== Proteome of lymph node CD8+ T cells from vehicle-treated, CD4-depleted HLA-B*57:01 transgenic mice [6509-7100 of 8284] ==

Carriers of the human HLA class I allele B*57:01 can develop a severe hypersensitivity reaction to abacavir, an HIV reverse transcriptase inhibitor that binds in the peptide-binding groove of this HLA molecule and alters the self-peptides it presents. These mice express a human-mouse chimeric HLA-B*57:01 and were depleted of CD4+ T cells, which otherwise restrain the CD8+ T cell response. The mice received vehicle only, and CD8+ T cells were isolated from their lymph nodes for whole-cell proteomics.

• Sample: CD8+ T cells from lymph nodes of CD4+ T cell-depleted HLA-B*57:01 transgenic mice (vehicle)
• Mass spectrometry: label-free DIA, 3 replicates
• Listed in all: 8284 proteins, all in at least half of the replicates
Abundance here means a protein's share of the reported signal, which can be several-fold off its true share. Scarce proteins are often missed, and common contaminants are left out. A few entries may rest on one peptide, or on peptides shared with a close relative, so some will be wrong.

Rank	Gene name	Abundance (ppm)
6509	Cit	2.7
6510	Kat2b	2.7
6511	Syap1	2.7
6512	Mgmt	2.7
6513	Slc25a14	2.7
6514	Cnnm3	2.7
6515	Myo1b	2.7
6516	Bcat1	2.7
6517	Sik2	2.7
6518	Naa80	2.7
6519	Abcb1b	2.7
6520	Fbxo42	2.7
6521	Tnfrsf4	2.7
6522	Bcl7a	2.7
6523	Cep20	2.7
6524	Pdzd11	2.7
6525	Helq	2.7
6526	Trmt44	2.7
6527	Cyp4f3	2.7
6528	Tmem120a	2.7
6529	Uxs1	2.7
6530	Itfg1	2.7
6531	Rad17	2.7
6532	Gatc	2.7
6533	Dnph1	2.7
6534	Mpc1	2.7
6535	Ralgps2	2.7
6536	Pmm1	2.7
6537	Znf276	2.7
6538	Snx20	2.6
6539	Eme2	2.6
6540	Lrp10	2.6
6541	Zfp36	2.6
6542	Smyd4	2.6
6543	Btd	2.6
6544	Fut11	2.6
6545	Serhl	2.6
6546	Ccnt2	2.6
6547	Urm1	2.6
6548	Hsd17b7	2.6
6549	Rnf6	2.6
6550	Chchd5	2.6
6551	Zdhhc5	2.6
6552	Gnb1l	2.6
6553	Cdca7	2.6
6554	Custos	2.6
6555	Wdcp	2.6
6556	Atp2b2	2.6
6557	Grpel2	2.6
6558	Castor1	2.6
6559	Cramp1	2.6
6560	Ulk1	2.6
6561	Gzma	2.6
6562	Ice2	2.6
6563	Cyb561a3	2.6
6564	Wasl	2.6
6565	Fbxo33	2.6
6566	Sergef	2.6
6567	Taf13	2.6
6568	Znf428	2.6
6569	Irf5	2.6
6570	Fahd1	2.6
6571	Dusp10	2.6
6572	Ppp2r3c	2.6
6573	Rnf111	2.6
6574	Slx4ip	2.6
6575	Zc3h10	2.6
6576	Zmat3	2.6
6577	Otud5	2.6
6578	Faap100	2.6
6579	Cpq	2.6
6580	Mcub	2.6
6581	Fastkd3	2.6
6582	Klhl15	2.6
6583	Slc12a2	2.6
6584	Fdft1	2.6
6585	Flcn	2.6
6586	Mapkbp1	2.6
6587	Tmem165	2.6
6588	Tasor2	2.6
6589	Aqp3	2.6
6590	Sla	2.6
6591	Pcgf6	2.6
6592	Kalrn	2.6
6593	Eng	2.6
6594	Znf18	2.6
6595	Bcl9	2.5
6596	Cd81	2.5
6597	Bod1	2.5
6598	Pnpla8	2.5
6599	P01864	2.5
6600	Tmcc1	2.5
6601	Poglut2	2.5
6602	Mttp	2.5
6603	Klhl22	2.5
6604	Zbtb4	2.5
6605	Lfng	2.5
6606	Fhip2b	2.5
6607	Stom	2.5
6608	Bmi1	2.5
6609	Eri3	2.5
6610	Unkl	2.5
6611	Cdc42bpg	2.5
6612	Pik3ap1	2.5
6613	Cps1	2.5
6614	Mrpl52	2.5
6615	Pdia5	2.5
6616	Miga2	2.5
6617	Ldhd	2.5
6618	Myom3	2.5
6619	Il1r2	2.5
6620	Sccpdh	2.5
6621	Gins3	2.5
6622	Mettl21A	2.5
6623	Mea1	2.5
6624	Rufy2	2.5
6625	Arhgef38	2.5
6626	L3mbtl2	2.5
6627	Apex2	2.5
6628	Kdelr1	2.5
6629	Snx25	2.5
6630	Castor2	2.5
6631	B3galt6	2.5
6632	Pak4	2.5
6633	Ugt1a7	2.5
6634	Notch1	2.5
6635	Tmem131l	2.5
6636	Tprn	2.5
6637	Pias2	2.5
6638	Plxnd1	2.5
6639	Apba3	2.5
6640	Snx29	2.5
6641	Wdr13	2.5
6642	Lag3	2.5
6643	Rnf141	2.5
6644	Baz2b	2.5
6645	Cnnm4	2.5
6646	Myo6	2.5
6647	Tmbim6	2.5
6648	Gsta4	2.4
6649	Dgkq	2.4
6650	Kntc1	2.4
6651	Rexo1	2.4
6652	Tns1	2.4
6653	Rufy3	2.4
6654	Mtmr14	2.4
6655	Tomm6	2.4
6656	Tsen15	2.4
6657	Med18	2.4
6658	Brwd3	2.4
6659	Swt1	2.4
6660	Kif20b	2.4
6661	Ccna2	2.4
6662	Phf12	2.4
6663	Wdr53	2.4
6664	Axl	2.4
6665	Mast4	2.4
6666	Kif13a	2.4
6667	Acsl3	2.4
6668	Eln	2.4
6669	Atp8b2	2.4
6670	Mid1	2.4
6671	Atxn7l3	2.4
6672	Armh3	2.4
6673	Maml1	2.4
6674	Talpid3	2.4
6675	Rlig1	2.4
6676	Abhd13	2.4
6677	Aig1	2.4
6678	Mgll	2.4
6679	Ss18l2	2.4
6680	Tsr3	2.4
6681	Jaml	2.4
6682	Casp9	2.4
6683	Phf20	2.4
6684	Dlg3	2.4
6685	Zfand6	2.4
6686	Cenps	2.4
6687	Sh2b1	2.4
6688	Zbtb24	2.4
6689	Mtfmt	2.4
6690	Kif3a	2.4
6691	Dsn1	2.4
6692	Med4	2.4
6693	Csnk1g2	2.4
6694	Ncf2	2.4
6695	Lrig2	2.4
6696	Eaf1	2.4
6697	Sdcbp	2.4
6698	Rnf121	2.4
6699	Dmac2	2.4
6700	Fbxo21	2.4
6701	Q9CRW3	2.4
6702	Usp32	2.4
6703	Specc1l	2.4
6704	Lrrc45	2.4
6705	Rfxap	2.4
6706	Q9CR55	2.4
6707	Ifitm2	2.4
6708	L3mbtl3	2.4
6709	Fam193b	2.4
6710	Slc39a10	2.4
6711	Apc	2.3
6712	Cd36	2.3
6713	Slf2	2.3
6714	Spi1	2.3
6715	Nfkbid	2.3
6716	Mettl15	2.3
6717	Dnajb9	2.3
6718	Cpne2	2.3
6719	Tfe3	2.3
6720	Rnf170	2.3
6721	Slc25a44	2.3
6722	Tesc	2.3
6723	Ric1	2.3
6724	Rab20	2.3
6725	Hyls1	2.3
6726	Cnnm2	2.3
6727	Tbc1d14	2.3
6728	Sorcs2	2.3
6729	Eif1b	2.3
6730	Aar2	2.3
6731	Sh3pxd2a	2.3
6732	L1cam	2.3
6733	Cd209d	2.3
6734	Rp2	2.3
6735	Nusap1	2.3
6736	Zmat1	2.3
6737	Micu2	2.3
6738	Fkbp1a	2.3
6739	Hs2st1	2.3
6740	Tmem160	2.3
6741	Atg101	2.3
6742	Klhdc2	2.3
6743	Dipk2a	2.3
6744	Bcl7c	2.3
6745	Golga1	2.3
6746	Afdn	2.3
6747	Rhbdd3	2.3
6748	Pdlim4	2.3
6749	N4bp3	2.3
6750	Mindy3	2.3
6751	Dmac2l	2.3
6752	Fhl2	2.3
6753	RO60	2.3
6754	Mospd1	2.3
6755	Tdp2	2.3
6756	Tmem134	2.3
6757	Mapre3	2.3
6758	Tacc2	2.3
6759	Vcpkmt	2.3
6760	Q99KU6	2.3
6761	Rab3d	2.3
6762	Nostrin	2.3
6763	Ppfia3	2.3
6764	Recql5	2.3
6765	F2rl1	2.3
6766	Tbc1d31	2.2
6767	Mettl18	2.2
6768	Dtx3	2.2
6769	Faap20	2.2
6770	Nmrk1	2.2
6771	Q91WD4	2.2
6772	Syt6	2.2
6773	Itga2	2.2
6774	Det1	2.2
6775	Rnf146	2.2
6776	Pgpep1	2.2
6777	Foxo4	2.2
6778	Nsd2	2.2
6779	Znf672	2.2
6780	Stard4	2.2
6781	Zfp36l2	2.2
6782	Chrne	2.2
6783	Chd9	2.2
6784	Slc39a7	2.2
6785	Snrnp25	2.2
6786	Enpp1	2.2
6787	Lgmn	2.2
6788	Chrac1	2.2
6789	Jmjd8	2.2
6790	Cmtr2	2.2
6791	Lcor	2.2
6792	Txnrd3	2.2
6793	Zfand3	2.2
6794	Ccnd3	2.2
6795	Nudcd2	2.2
6796	Bltp1	2.2
6797	Snrnp48	2.2
6798	Plekhm2	2.2
6799	Sdccag8	2.2
6800	Chst12	2.2
6801	Thbs1	2.2
6802	Aurkb	2.2
6803	Gzmc	2.2
6804	Frmd4a	2.2
6805	Dcaf10	2.2
6806	Rccd1	2.2
6807	Rpain	2.2
6808	Apoa4	2.2
6809	Trdmt1	2.2
6810	Naf1	2.2
6811	Birc3	2.2
6812	Prdm15	2.2
6813	Rnf149	2.2
6814	Adcy3	2.2
6815	Ncald	2.2
6816	Blm	2.2
6817	Zc3h3	2.2
6818	Fam117b	2.2
6819	Q8R3C1	2.2
6820	Ppp6r2	2.2
6821	Mbnl3	2.1
6822	Ap5z1	2.1
6823	Gfi1	2.1
6824	Dhdds	2.1
6825	Mdm4	2.1
6826	Mtfp1	2.1
6827	Dipk1a	2.1
6828	Ndor1	2.1
6829	Zmym5	2.1
6830	Braf	2.1
6831	Zwint	2.1
6832	Irf6	2.1
6833	Cd69	2.1
6834	Mrps18c	2.1
6835	Fbxl14	2.1
6836	Kif22	2.1
6837	Pcgf1	2.1
6838	Polr1h	2.1
6839	Zeb1	2.1
6840	Kdm5b	2.1
6841	Thap4	2.1
6842	Tram2	2.1
6843	Sdcbp2	2.1
6844	Irs2	2.1
6845	Natd1	2.1
6846	Naaa	2.1
6847	Csf1r	2.1
6848	Slc2a1	2.1
6849	Usp42	2.1
6850	Pign	2.1
6851	Fam171a2	2.1
6852	Hif1an	2.1
6853	Arl6	2.1
6854	Jmy	2.1
6855	Tdrd7	2.1
6856	Tst	2.1
6857	Eef2kmt	2.1
6858	Prelid3b	2.1
6859	Rps27	2.1
6860	Slc27a6	2.1
6861	Aopep	2.1
6862	Rffl	2.1
6863	Lclat1	2.1
6864	Snx33	2.1
6865	Cdca5	2.1
6866	Pusl1	2.1
6867	Ccdc34	2.1
6868	Pnkd	2.1
6869	Cenpi	2.1
6870	Cenpl	2.1
6871	Oxld1	2
6872	Rsad1	2
6873	Cfb	2
6874	B1ARW8	2
6875	Q8BN57	2
6876	Epb41l3	2
6877	P01738	2
6878	Ces1d	2
6879	Smim14	2
6880	Tgif2	2
6881	Znhit2	2
6882	Tmco6	2
6883	Gpc1	2
6884	COA4	2
6885	Plg	2
6886	Zfp82	2
6887	Map3k8	2
6888	Dlgap5	2
6889	Naif1	2
6890	Rnf8	2
6891	Fan1	2
6892	Dnajc14	2
6893	Glce	2
6894	Znf445	2
6895	Rida	2
6896	Ubxn8	2
6897	Apobec2	2
6898	Mis12	2
6899	Chia	2
6900	Cenph	2
6901	Alg6	2
6902	Pecr	2
6903	Atxn7	2
6904	Slc10a7	2
6905	Atg4a	2
6906	Ssbp3	2
6907	Abcb6	2
6908	Abcg2	2
6909	Fam53b	2
6910	P04213	2
6911	Ppp2r5b	2
6912	Olfm2	2
6913	Irgm2	2
6914	Adss1	2
6915	Ccdc77	2
6916	Topors	2
6917	Arhgap11a	2
6918	Klrd1	2
6919	Daglb	2
6920	Bag3	2
6921	Gpatch2	2
6922	Alas1	2
6923	Pde4dip	2
6924	Slc35f6	2
6925	Dnase1	2
6926	Zfp64	2
6927	Fam117a	2
6928	Cp	2
6929	Unc119	2
6930	Kctd9	2
6931	Ggt5	2
6932	Ubxn11	2
6933	Rmi2	2
6934	Ppp1r3f	2
6935	Chst10	2
6936	Zmat5	1.9
6937	Poli	1.9
6938	Phc1	1.9
6939	Plekhj1	1.9
6940	Macir	1.9
6941	Rpusd1	1.9
6942	Smim13	1.9
6943	Dpysl3	1.9
6944	St8sia4	1.9
6945	Klhl24	1.9
6946	Abl2	1.9
6947	Tepsin	1.9
6948	Cd274	1.9
6949	Ccdc97	1.9
6950	Cbfa2t2	1.9
6951	Stard10	1.9
6952	Nid1	1.9
6953	Clec16a	1.9
6954	Ireb2	1.9
6955	Ip6k1	1.9
6956	Cep83	1.9
6957	Ttc7b	1.9
6958	Tesk1	1.9
6959	Ppdpf	1.9
6960	Stard3nl	1.9
6961	Tbc1d4	1.9
6962	Polr2f	1.9
6963	Rnpepl1	1.9
6964	Znf746	1.9
6965	Samtor	1.9
6966	Igflr1	1.9
6967	Acox1	1.9
6968	Ctnnd1	1.9
6969	Tmem30a	1.9
6970	Nagk	1.9
6971	Smpdl3b	1.9
6972	Tdrkh	1.9
6973	Ckmt1	1.9
6974	Ttc19	1.9
6975	Zzz3	1.9
6976	Pdf	1.9
6977	Ift80	1.9
6978	Krt8	1.9
6979	Mapk11	1.9
6980	Pop7	1.9
6981	Fam20b	1.9
6982	Cdadc1	1.9
6983	Pwwp2a	1.9
6984	Rtn1	1.9
6985	Gna15	1.9
6986	Togaram1	1.9
6987	Selplg	1.9
6988	B3galnt2	1.9
6989	Ly6d	1.9
6990	Slc25a28	1.9
6991	Dph6	1.9
6992	Neurl3	1.9
6993	Mknk2	1.9
6994	Cers4	1.9
6995	Rbx1	1.9
6996	Piezo1	1.9
6997	Homez	1.9
6998	Pals1	1.9
6999	Slc6a6	1.9
7000	Fam118a	1.9
7001	Ankrd46	1.9
7002	Traf4	1.9
7003	Polh	1.9
7004	Cd151	1.9
7005	Lrrc42	1.9
7006	Mmaa	1.9
7007	Znf827	1.8
7008	Zbtb7b	1.8
7009	Cnrip1	1.8
7010	Rcor3	1.8
7011	Wdfy2	1.8
7012	Klra7	1.8
7013	Arid5b	1.8
7014	Nkx1-2	1.8
7015	Uba1y	1.8
7016	Mtus1	1.8
7017	Tmub1	1.8
7018	Pik3ca	1.8
7019	Zfand1	1.8
7020	Adam19	1.8
7021	Rgcc	1.8
7022	Tmem176b	1.8
7023	Cbx2	1.8
7024	Rnf26	1.8
7025	Pprc1	1.8
7026	Sfi1	1.8
7027	Mxd1	1.8
7028	Napepld	1.8
7029	Ube3d	1.8
7030	Bora	1.8
7031	Nfat5	1.8
7032	Ddah2	1.8
7033	Amz2	1.8
7034	Slf1	1.8
7035	Ocrl	1.8
7036	Cep76	1.8
7037	Snapc2	1.8
7038	Zfp41	1.8
7039	Atp11a	1.8
7040	Mllt10	1.8
7041	Epdr1	1.8
7042	Prpf40b	1.8
7043	Ahsg	1.8
7044	Poglut3	1.8
7045	Snrnp35	1.8
7046	Lpgat1	1.8
7047	Eno2	1.8
7048	U2af1l4	1.8
7049	Tagln3	1.8
7050	Slc35e2a	1.8
7051	Klhl3	1.8
7052	Dock9	1.8
7053	Gtf2ird2	1.8
7054	Kif5c	1.8
7055	Snx19	1.8
7056	Trerf1	1.8
7057	Zc3h6	1.8
7058	Dhdh	1.8
7059	Mul1	1.8
7060	Abcc5	1.8
7061	Abca1	1.8
7062	Hmgcs2	1.8
7063	Clec6a	1.8
7064	Zhx3	1.8
7065	Igf1r	1.7
7066	Prx	1.7
7067	Cdc14b	1.7
7068	Sac3d1	1.7
7069	Simc1	1.7
7070	Glmp	1.7
7071	Gtf3a	1.7
7072	Iqcb1	1.7
7073	Tmem42	1.7
7074	Plcd1	1.7
7075	Cdc20	1.7
7076	Nudt7	1.7
7077	Zfp1	1.7
7078	Stab2	1.7
7079	Gins4	1.7
7080	Def8	1.7
7081	Ptp4a3	1.7
7082	Khk	1.7
7083	Aqp6	1.7
7084	Fhip1b	1.7
7085	Pla2g12a	1.7
7086	Sostdc1	1.7
7087	Chka	1.7
7088	Aggf1	1.7
7089	Gab3	1.7
7090	Adgrg5	1.7
7091	Sap30	1.7
7092	Dock1	1.7
7093	Tmem175	1.7
7094	Mettl25	1.7
7095	Tonsl	1.7
7096	Prickle3	1.7
7097	Serpini1	1.7
7098	Rundc3b	1.7
7099	Znrf2	1.7
7100	Sqle	1.7